Title: Arabidopsis thaliana VPS24-1 – Vacuolar protein sorting-associated protein 24 homolog 1

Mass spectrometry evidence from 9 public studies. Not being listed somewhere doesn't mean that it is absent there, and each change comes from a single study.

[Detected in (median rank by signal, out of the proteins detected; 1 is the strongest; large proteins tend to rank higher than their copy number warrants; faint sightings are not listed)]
- whole plant | no. 2900 of 8500 (2 studies, 1500 to 4300)
- seedling | no. 2400 of 5000 (3 studies, 2400 to 4400)
- leaf | no. 3000 of 4300 (1 study)
- root | no. 4900 of 7800 (2 studies, 4700 to 5000)

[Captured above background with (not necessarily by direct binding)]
- streptavidin pull-downs from 5-day-old Arabidopsis thaliana whole seedlings | TurboID-YFP-LTI6b pull-down vs no-bait background control, in cesa3je5 | quantified only in je5 LTI6b bait (n=3)